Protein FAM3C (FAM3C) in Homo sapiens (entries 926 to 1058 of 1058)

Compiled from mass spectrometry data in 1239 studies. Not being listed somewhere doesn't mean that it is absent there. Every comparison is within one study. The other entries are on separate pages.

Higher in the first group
• palbociclib alone (enlarged) vs palbociclib plus Torin1 for 6 days — human RPE1 cells arrested in G1 with palbociclib — 1.6x (n=3)
• 10 µM TBBPA vs DMSO (8 days) — in vitro differentiated human SGBS adipocytes — 2.5x (n=4)
• 10 µM TBBPS vs DMSO (8 days) — in vitro differentiated human SGBS adipocytes — 1.7x (n=4)
• 10 µM TCBPA vs DMSO (8 days) — in vitro differentiated human SGBS adipocytes — 2x (n=4)
• 10 µM TCBPS vs DMSO (8 days) — in vitro differentiated human SGBS adipocytes — 1.5x (n=4)
• retinoic acid in 10% FBS for 6 days vs undifferentiated — human SH-SY5Y neuroblastoma cells — 3.3x (n=3)
• retinoic acid then retinoic acid plus TPA in 10% FBS for 6 days vs undifferentiated — human SH-SY5Y neuroblastoma cells — 2.1x (n=3)
• retinoic acid in 3% FBS for 6 days vs undifferentiated — human SH-SY5Y neuroblastoma cells — 2.1x (n=3)
• VZV infection (30 h) vs uninfected — human SK-N-BE2 neuroblastoma cells — 1.6x (n=4)
• chronic vs acute stimulation at day 6 — in vitro stimulated primary human T cells — 2.7x (n=3)
• chronic vs acute stimulation at day 8 — in vitro stimulated primary human T cells — 3.8x (n=3)
• PMA-differentiated M0 macrophages vs undifferentiated THP-1 monocytes — PMA-differentiated human THP-1 macrophages vs human THP-1 cells — 1.5x (n=3)
• prostratin vs untreated — human U1 promonocytic cells latently infected with HIV-1 — 1.3x (n=3)
• CPSF6 knockdown vs non-silencing control, both at 37 °C — human U-2 OS osteosarcoma cells — 1.8x (n=4)
• CPSF6 knockdown vs non-silencing control, both at 39 °C — human U-2 OS osteosarcoma cells — 1.8x (n=4)
• TBXT-inhibiting DARPin D4 vs control DARPin E3_5, both with non-targeting sgRNA — human UM-Chor1 chordoma cells expressing Cas9 — 1.6x (n=3)
• CKD stage 5 vs healthy controls — urine of adult people — 3.2x (n=6)
• CKD stage 5 vs CKD stage 1 — urine of adult people — 6.8x (n=9)
• recipients 4 weeks after transplantation vs donors before transplantation — urine of people in living kidney transplantation — 2.4x (n=23)
• etoposide-resistant WERI-ETOR vs parental WERI-RB1 — human WERI-RB1 retinoblastoma cells — 1.7x (n=5)
• miR-141 overexpression vs scrambled control — human WPMY-1 prostate stromal cells — quantified only in miR-141 overexpression (n=3)

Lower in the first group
• vemurafenib (24 h) vs untreated — human A375 melanoma cells — 1.6x (n=3)
• about 31-33 weeks vs about 20 weeks of gestation — albumin-depleted amniotic fluid from pregnant women — 1.6x (n=7)
• about 31-33 weeks vs about 26 weeks of gestation — albumin-depleted amniotic fluid from pregnant women — 1.7x (n=7)
• term vs second trimester gestation — extracellular vesicles isolated from human amniotic fluid — 2.4x (n=6)
• LPS (24 h) vs untreated — differentiated polarized monolayers of human ARPE-19 cells — 1.4x (n=3)
• EBV infection (4 days) vs uninfected — primary B cells isolated from human peripheral blood and cultured — 1.5x (n=3)
• EBV infection (7 days) vs uninfected — primary B cells isolated from human peripheral blood and cultured — 1.7x (n=3)
• EBV infection (14 days) vs uninfected — primary B cells isolated from human peripheral blood and cultured — 1.4x (n=3)
• prototypic OROV BeAn infection vs mock — brain organoids derived from human induced pluripotent stem cells — 2.6x (n=3)
• novel reassortant OROV infection vs mock — brain organoids derived from human induced pluripotent stem cells — 2.6x (n=3)
• BT-549 triple-negative breast cancer cells vs non-tumorigenic MCF-10A cells — human BT-549 breast cancer cells vs human MCF-10A breast epithelial cells — 2.3x (n=9)
• SARS-CoV-2 infection (24 h) vs mock — human Calu-3 cells — 2.1x (n=3)
• alpha variant SARS-CoV-2 (3 days) vs not infected — human Calu-3 lung adenocarcinoma cells — 1.3x (n=3)
• day 25 vs day 0 of differentiation — human cerebral organoids derived from stem cells — 1.4x (n=4)
• day 43 vs day 0 of differentiation — human cerebral organoids derived from stem cells — 1.3x (n=4)
• subarachnoid hemorrhage vs control — cerebrospinal fluid from human patients — 1.6x (n=4)
• 1% O2 for 24 h then 24 h normoxia vs healthy normoxia — choroid plexus organoids grown from a human stem cell line — 2x (n=9)
• primary colorectal carcinoma vs normal adjacent mucosa — colon tissue of patients with metastatic colorectal cancer — 2.4x (n=4)
• covalent PIN1 inhibitor CL41 vs DMSO — cultured human cells — 1.5x (n=2)
• covalent PIN1 inhibitor CL71 vs DMSO — cultured human cells — 1.4x (n=2)
• covalent PIN1 inhibitor CL74 vs DMSO — cultured human cells — 1.3x (n=2)
• STM METTL3 inhibitor vs DMSO — secreted proteins in conditioned medium of cultured human cells — 1.5x (n=4)
• DTT vs no DTT, both with PDGF — human dermal fibroblasts — 1.5x (n=3)
• doxycycline-induced anti-PRSS35 shRNA vs anti-PRSS35 shRNA without doxycycline (DMSO) — extracellular matrix purified from cultured human dermal fibroblasts with inducible shRNA, treated with sorbitol — 1.9x (n=3)
• embryoid body differentiation vs undifferentiated stem cells — embryoid bodies differentiated from human H9 embryonic stem cells vs human H9 embryonic stem cells — 1.4x (n=3)
• polychromatophilic stage vs late basophilic stage — FACS-sorted erythroid cells from in vitro differentiation of human CD34+ hematopoietic stem and progenitor cells — 1.6x (n=4)
• STIL vs FOXJ1-negative epithelium — laser-microdissected epithelial cells from human fallopian tube lesions and high-grade serous carcinoma — 1.6x (n=8)
• TM9SF2 knockdown vs non-targeting shRNA control — human H460 lung cancer cells — 1.9x (n=3)
• gefitinib-resistant HCC827/GR vs parental HCC827 — human HCC827 lung adenocarcinoma cells — 3x (n=3)
• CSC-enriched spheroids in serum-free 3D culture vs adherent parental cells in serum-containing medium — human HCT116 colorectal cancer cells — 1.8x (n=3)
• MG132 vs untreated, in wild type — mitochondria isolated from human HEK293 cells — 1.5x (n=3)
• BI03058451 (1 µM, 24 h) vs DMSO — human HEK293 cells — 1.6x (n=3)
• cycloheximide (100 µg/ml, 24 h) vs DMSO — human HEK293 cells — 1.6x (n=3)
• CC-885 (1 µM, 24 h) vs DMSO — human HEK293 cells — 1.6x (n=3)
• 15 µM BI8626 (24 h) vs DMSO vehicle — human HEK293T cells — 1.9x (n=4)
• HNF4A DNA-binding domain deletion vs wild type, at day 9 — hepatic progenitor cells (day 9 of differentiation) derived from human embryonic stem cells — 2x (n=4)
• day 2 vs day 0 of neuronal differentiation — H9 human embryonic stem cells differentiating into induced neurons by NGN2 induction — 1.3x (n=2)
• day 4 vs day 0 of neuronal differentiation — H9 human embryonic stem cells differentiating into induced neurons by NGN2 induction — 1.8x (n=2)
• day 6 vs day 0 of neuronal differentiation — H9 human embryonic stem cells differentiating into induced neurons by NGN2 induction — 2.2x (n=2)
• day 8 vs day 0 of neuronal differentiation — H9 human embryonic stem cells differentiating into induced neurons by NGN2 induction — 2.3x (n=2); this study has 2 more such comparisons
• iPSC 201B7 vs parental dermal fibroblasts — human induced pluripotent stem cells 201B7 vs human dermal fibroblasts HDF1388 in culture — 2.3x (n=3)
• day 60 vs day 5 of maturation, wild type — human iPSC-derived cardiomyocytes — 2.9x (n=3)
• day 60 vs day 5 of maturation, cTnC D65A mutant — human iPSC-derived cardiomyocytes — 3.1x (n=3)
• passage 0 vs day 17 of differentiation — human induced pluripotent stem cells differentiated into keratinocytes in culture — 2.8x (n=5)
• day 3 of neuronal differentiation vs undifferentiated iPSCs — human KOLF2.1J iPSCs differentiated into neurons in culture — 1.7x (n=5)
• day 7 of neuronal differentiation vs undifferentiated iPSCs — human KOLF2.1J iPSCs differentiated into neurons in culture — 1.7x (n=5)
• day 10 of neuronal differentiation vs undifferentiated iPSCs — human KOLF2.1J iPSCs differentiated into neurons in culture — 2x (n=5)
• day 14 of neuronal differentiation vs undifferentiated iPSCs — human KOLF2.1J iPSCs differentiated into neurons in culture — 2x (n=5)
• day 21 of neuronal differentiation vs undifferentiated iPSCs — human KOLF2.1J iPSCs differentiated into neurons in culture — 1.6x (n=5)
• day 3 vs day 0 of doxycycline-induced NGN3 differentiation — human NGN3-inducible iPSC-derived neurons (NGN3m line) differentiated in culture — 1.7x (n=3)
• HSV-1 (MOI 0.1, 5 days) vs mock infection — human iPSC-derived (KOLF2.1J) neurons differentiated for 21 days — 1.6x (n=3)
• HSV-1 (MOI 1, 5 days) vs mock infection — human iPSC-derived (KOLF2.1J) neurons differentiated for 21 days — 1.6x (n=3)
• erdafitinib-resistant vs parental — human JMSU1 bladder cancer cells — 1.6x (n=3)
• differentiation day 1 (24 h) vs proliferating myoblasts (day -1) — immortalized human KM155C25 skeletal muscle satellite cells — 1.9x (n=3)
• differentiation day 2 (48 h) vs proliferating myoblasts (day -1) — immortalized human KM155C25 skeletal muscle satellite cells — 1.5x (n=3)
• differentiation day 3 (72 h) vs proliferating myoblasts (day -1) — immortalized human KM155C25 skeletal muscle satellite cells — 1.3x (n=3)
• hepatocellular carcinoma vs intrahepatic cholangiocarcinoma on normal liver — fresh-frozen tumour tissue from patients with liver or bile duct cancers — 2.1x (n=6)
• doxycycline-induced EWSR1-FLI1 knockdown vs untreated — human MHH-ES-1 Ewing sarcoma cells with doxycycline-inducible EWSR1-FLI1 shRNA — 2.6x (n=3)
• baicalein vs control, both stimulated with TGF-β1 — human MRC-5 lung fibroblast cells — 1.5x (n=3)
• day 21 neural stem cells vs day 0 iPSCs — 3D neural stem cell spheroids derived from human SBAD2 iPSCs by neural induction vs human SBAD2 induced pluripotent stem cells — 2.4x (n=5)
• EZH2 inhibitor vs DMSO — human OCI-Ly18 diffuse large B cell lymphoma cells — 2.2x (n=4)
• DOT1L inhibitor plus EZH2 inhibitor vs DMSO — human OCI-Ly18 diffuse large B cell lymphoma cells — 2x (n=4)
• EZH2 inhibitor vs DMSO — human OCI-Ly8 diffuse large B cell lymphoma cells — 1.6x (n=4)
• DOT1L inhibitor plus EZH2 inhibitor vs DMSO — human OCI-Ly8 diffuse large B cell lymphoma cells — 1.8x (n=4)
• 5 uM brequinar (7 days) vs DMSO — human PaTu-8902 pancreatic cancer cells — 1.6x (n=3)
• signet ring carcinoma cells vs non-cancerous epithelial cells — laser-microdissected cells from formalin-fixed prostate tissue of a patient with signet ring cell carcinoma — 2.4x (n=3)
• doxycycline-induced EWSR1-FLI1 knockdown vs untreated — human RD-ES Ewing sarcoma cells with doxycycline-inducible EWSR1-FLI1 shRNA — 3.2x (n=3)
• doxycycline-induced EWSR1-FLI1 knockdown vs untreated — human SK-ES-1 Ewing sarcoma cells with doxycycline-inducible EWSR1-FLI1 shRNA — 1.6x (n=3)
• periprosthetic joint infection vs non-infectious arthroplasty failure — sonicate fluid from arthroplasty components removed at revision surgery from people — 1.7x (n=24)
• 8 days vs 0 min of differentiation — human pluripotent stem cells differentiating into cerebral organoids — 1.3x (n=4)
• SW620 vs SW480 cells — human SW620 colorectal adenocarcinoma cells vs human SW480 colorectal adenocarcinoma cells — 1.7x (n=3)
• MVA infection with cytosine arabinoside (12 h) vs mock-infected (12 h) — PMA-differentiated human THP-1 macrophages — 1.3x (n=2)
• temozolomide for 3 days vs untreated — human U251 glioblastoma cells under continuous temozolomide treatment — 1.5x (n=5)
• Crohn's disease vs healthy controls — urine of human adults — 1.7x (n=50)
• proliferative diabetic retinopathy vs idiopathic epiretinal membrane — vitreous humor of patients undergoing vitrectomy, depleted of abundant proteins — 2.6x (n=4)

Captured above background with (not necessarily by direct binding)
• HA-EDEM2 pull-down vs empty vector pull-down — anti-HA pull-downs from human A375 melanoma cells — 6.4x (n=3)
• RP11-433J24.5 microprotein pull-down vs FLAG control — anti-FLAG pull-downs from human cells expressing FLAG-tagged constructs — 2.1x (n=3)
• GFP-METTL9 pull-down vs GFP alone — GFP-Trap pull-downs from human HEK-293 T-REx Flp-In cells — quantified only in GFP-METTL9 (n=3)
• TMEM192-3xHA vs TMEM192-2xFLAG IP, in parental cells — lysosome immunoprecipitations from human 293T cells expressing tagged TMEM192 — 7.8x (n=4)
• TMEM192-3xHA vs TMEM192-2xFLAG IP, in TECPR2 mutant cells — lysosome immunoprecipitations from human 293T cells expressing tagged TMEM192 — 5.6x (n=4)
• GPER1-APEX2 proximity labelling vs APEX2-NES control — streptavidin pull-downs of biotinylated proteins from human HEK293T cells transiently expressing APEX2 fusion proteins — quantified only in GPER1-APEX2 (n=3)
• GPER1-APEX2 with estradiol vs APEX2-NES control — streptavidin pull-downs of biotinylated proteins from human HEK293T cells transiently expressing APEX2 fusion proteins — quantified only in GPER1-APEX2 + E2 (n=3)
• 673A-Ald probe pull-down vs DMSO no-probe control — streptavidin pull-downs from human cells with doxycycline-induced NRAS Q61R expression after 14 days of senescence induction — 11x (n=4)
• OP-1 probe (10 µM) vs null probe (20 µM) — biotin-azide Neutravidin pull-downs of photo-crosslinked probe-labelled proteins from human SJSA-1 cells — quantified only in OP-1 probe (n=4)
• PP-2 probe (5 µM) vs null probe (20 µM) — biotin-azide Neutravidin pull-downs of photo-crosslinked probe-labelled proteins from human SJSA-1 cells — quantified only in PP-2 probe (n=4)

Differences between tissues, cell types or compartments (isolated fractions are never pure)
• late vs early endosomes, infected without amphotericin B — Homo sapiens A549 cells — 1.9x lower (n=3)
• primary adipocytes vs stromal vascular fraction — Homo sapiens — 3.7x lower (n=7)
• extracellular vesicles vs neat plasma — Homo sapiens blood plasma — 8.3x higher (n=2, technical repeats)
• density fraction 4 (endo-lysosomal-enriched EVs) vs fraction 1 (plasma membrane-enriched EVs) — extracellular vesicles isolated by density gradient from postmortem brain tissue of individuals with Alzheimer's disease — 2x higher (n=8)
• membrane/organelle fraction vs cytosol, resting cells — Homo sapiens CD4+ T cells — 4.8x higher (n=3)
• extracellular vesicles vs input CSF — Homo sapiens cerebrospinal fluid — 4.7x lower (n=2, technical repeats)
• HCT116 vs HCT15 cells, both with BSA vehicle — Homo sapiens — 1.6x higher (n=6)
• microsomes vs cell lysate — human HEK293T cells expressing cleavable epitope-tagged REEP5 — 3.1x higher (n=3)
• microsomes vs cell lysate — human HEK293T cells expressing cleavable epitope-tagged SEC61b — 2.3x higher (n=3)
• hepatic stellate cells vs hepatocytes — Homo sapiens — 3x higher (n=3)
• HepG2 cells vs PH5CH hepatocytes — Homo sapiens — 1.6x lower (n=3)
• Huh-7 Lunet hepatoma cells vs HEK293 cells — Homo sapiens — 2.6x higher (n=4)
• hiPS cells vs HEK293 cells, both carrying inducible KRAB-dCas9 — Homo sapiens — 3.8x higher (n=3)
• 100,000 g pellet vs 10,000 g pellet — extracellular vesicles from conditioned medium of human Jurkat cells — 3.6x higher (n=3)
• MoVes vs small EVs — extracellular vesicles from human MDA-MB-231 breast cancer cells — 6.8x higher (n=3)
• hSYN1::dTomato+ neurons vs SOX2::EGFP+ progenitors at day 40 — Homo sapiens — 1.3x higher (n=3)
• hSYN1::dTomato+ neurons vs SOX2::EGFP+ progenitors at day 60 — Homo sapiens — 1.8x higher (n=3)
• hSYN1::dTomato+ neurons vs SOX2::EGFP+ progenitors at day 90 — Homo sapiens — 1.5x higher (n=3)
• stroma vs tumor epithelium — Homo sapiens — 2.5x lower (n=15)
• PC3 vs 22RV1 cells, both vehicle controls in full medium — Homo sapiens — 3.2x lower (n=2)
• SCC-25 cells vs HSC-6 cells — Homo sapiens — 2.3x higher (n=3)
• subacromial bursa vs supraspinatus tendon — Homo sapiens — 1.9x lower (n=7)
• fibroblast-like synoviocytes vs mesenchymal stromal cells — Homo sapiens — 1.9x higher (n=5)
• whole adipose tissue vs stromal vascular fraction — Homo sapiens — 2.2x lower (n=7)

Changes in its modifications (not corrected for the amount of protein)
• K201 acetylation (Q92520): MS-275 (3 µM, 24 h) vs untreated — human HAP1 cells — 1.3x higher (n=3)
• K57 acetylation (Q92520): MS-275 (3 µM, 24 h) vs untreated — human HAP1 cells — 1.7x higher (n=3)
• K67 acetylation (Q92520): MS-275 (3 µM, 24 h) vs untreated — human HAP1 cells — 1.3x higher (n=3)